== Staphylococcus aureus SAUSA300_2480 – Transcriptional regulator, LysR family ==

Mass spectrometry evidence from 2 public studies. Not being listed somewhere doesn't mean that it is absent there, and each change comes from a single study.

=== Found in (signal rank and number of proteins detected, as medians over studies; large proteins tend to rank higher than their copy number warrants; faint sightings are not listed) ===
cultured cells [no. 1200 of 1900 (1 study)]

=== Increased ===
cells of Staphylococcus aureus USA300 LAC grown in TSB; 16 h vs 3 h of growth: 1.6-fold (n=4)

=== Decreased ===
Staphylococcus aureus USA300 Lac (JE2) cells; 6 µM L15 (5 h) vs DMSO: 1.9-fold (n=4)